**DUB activity-probe labelling in human SH-SY5Y lysate treated with 1 µM of the covalent USP30 inhibitor USP30-I-1**

USP30 is a deubiquitinase anchored in the outer mitochondrial membrane that opposes the ubiquitin-driven clearance of damaged mitochondria (mitophagy), and inhibiting it is being explored for Parkinson's disease. USP30-I-1 is a covalent inhibitor whose cyanopyrrolidine group reacts with the catalytic cysteine. SH-SY5Y neuroblastoma lysates were preincubated with 1 µM inhibitor or DMSO, labelled with the HA-Ub-PA activity probe and pulled down with anti-HA beads. A DUB whose active site is blocked by the inhibitor is captured less.

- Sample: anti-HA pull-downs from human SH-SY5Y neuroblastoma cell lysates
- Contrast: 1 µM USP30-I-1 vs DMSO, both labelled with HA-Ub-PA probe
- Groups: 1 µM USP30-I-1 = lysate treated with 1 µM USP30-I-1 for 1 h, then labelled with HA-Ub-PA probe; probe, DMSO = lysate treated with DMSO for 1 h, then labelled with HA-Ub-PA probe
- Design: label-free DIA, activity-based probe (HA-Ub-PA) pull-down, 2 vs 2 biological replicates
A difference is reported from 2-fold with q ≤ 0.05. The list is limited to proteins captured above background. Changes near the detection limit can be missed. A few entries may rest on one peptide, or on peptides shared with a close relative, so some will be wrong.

Of 1152 proteins compared, none was higher and 1 lower in “1 µM USP30-I-1” than in “probe, DMSO”.

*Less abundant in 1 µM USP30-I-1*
- USP30 – Ubiquitin carboxyl-terminal hydrolase 30 [7.4x, 2/2 agree]

USP30 probe labelling dropped about 7-fold at this dose. Its loss is also partial at 0.1 µM, consistent with a concentration-dependent block of its active site.